# pyroGlu-Pro

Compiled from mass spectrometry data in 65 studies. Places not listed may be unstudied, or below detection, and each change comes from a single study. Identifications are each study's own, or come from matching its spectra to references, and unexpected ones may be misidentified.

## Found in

• feces (Homo sapiens) — 6 studies
• urine (Homo sapiens) — 4 studies
• saliva (Homo sapiens) — 3 studies
• blood plasma (Homo sapiens) — 3 studies
• blood serum (Homo sapiens) — 2 studies
• milk (Homo sapiens) — 2 studies
• beer (Hordeum vulgare) — 2 studies
• feces (Mus musculus) — 2 studies
• cultured cells (Streptomyces coelicolor) — 2 studies
• cultured cells (Amycolatopsis japonicum) — 1 study
• cultured cells (Aspergillus section Flavi) — 1 study
• cultured cells (Bacteria) — 1 study
• buffalo jerky (Bison bison with Piper nigrum) — 1 study
• beef jerky (Bos taurus) — 1 study
• whole animal (Caenorhabditis elegans) — 1 study
• dark tea (Camellia sinensis) — 1 study
• algal tissue (Chondrus crispus) — 1 study
• plant tissue (Coptis chinensis) — 1 study
• plant extract (Cyrtopodium glutiniferum) — 1 study
• algal tissue (Dasysiphonia japonica) — 1 study
• cultured cells (Escherichia coli) — 1 study
• MDA-MB-231 cells (Homo sapiens) — 1 study
• A549 cells (Homo sapiens with Rickettsia parkeri) — 1 study
• breast milk (Homo sapiens) — 1 study
• cord blood serum (Homo sapiens) — 1 study
• meconium (Homo sapiens) — 1 study
• stool (Homo sapiens) — 1 study
• vaginal fluid (Homo sapiens) — 1 study
• jejunum lumen (Homo sapiens) — 1 study
• beer (Hordeum vulgare with Saccharomyces cerevisiae) — 1 study
• cultured cells (Lacticaseibacillus casei) — 1 study
• blood plasma (Mus musculus) — 1 study
• small intestinal content (Mus musculus) — 1 study
• intestinal contents (Mus musculus) — 1 study
• blood serum (Mus musculus) — 1 study
• cecal contents (Mus musculus) — 1 study
• cecal contents (Mus musculus with Eggerthella lenta) — 1 study
• large intestine contents (Mus musculus) — 1 study
• large intestine contents (Mus musculus with Eggerthella lenta) — 1 study
• small intestine contents (Mus musculus) — 1 study
• small intestine contents (Mus musculus with Eggerthella lenta) — 1 study
• small intestine lumen (Mus sp.) — 1 study
• spent coffee grounds (Paenibacillus alvei) — 1 study
• spent coffee grounds (Paenibacillus peoriae) — 1 study
• spent coffee grounds (Paenibacillus polymyxa) — 1 study
• cultured cells (Penicillium citrinum) — 1 study
• cultured cells (Penicillium expansum) — 1 study
• cultured cells (Penicillium glabrum) — 1 study
• cultured cells (Phormidium molle) — 1 study
• cultured cells (Pseudomonas aeruginosa) — 1 study
• root (Pueraria montana var. lobata) — 1 study
• yeast (Saccharomyces cerevisiae) — 1 study
• fruit endocarp (Solanum lycopersicum) — 1 study
• fruit mesocarp (Solanum lycopersicum) — 1 study
• fruit placenta (Solanum lycopersicum) — 1 study
• seed (Solanum lycopersicum) — 1 study
• midgut contents (Spodoptera frugiperda) — 1 study
• cultured cells (Streptomyces nojiriensis) — 1 study
• cultured cells (Talaromyces amestolkiae) — 1 study
• wheat gluten food (Triticum aestivum) — 1 study
• plant tissue (Zea mays) — 1 study
• teriyaki sauce (microbial community) — 1 study
• sewage sludge (microbial community) — 1 study
• built environment surfaces (microbial community with Homo sapiens) — 1 study
• feces (microbial community with Mus musculus) — 1 study
• vinegar (microbial community) — 1 study
• feces (microbial community with Nasua nasua) — 1 study
• feces (microbial community with Ursus arctos) — 1 study
• feces (microbial community with Ursus thibetanus) — 1 study
• river water (microbial community) — 1 study
• small intestine lumen (microbial community with Homo sapiens) — 1 study
• stool (microbial community with Homo sapiens) — 1 study
• prepared food (food metagenome) — 1 study
• beverage (various beverage source organisms) — 1 study

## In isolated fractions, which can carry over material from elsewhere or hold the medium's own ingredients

• river water, PPL-extractable dissolved organic matter (microbial community) — 1 study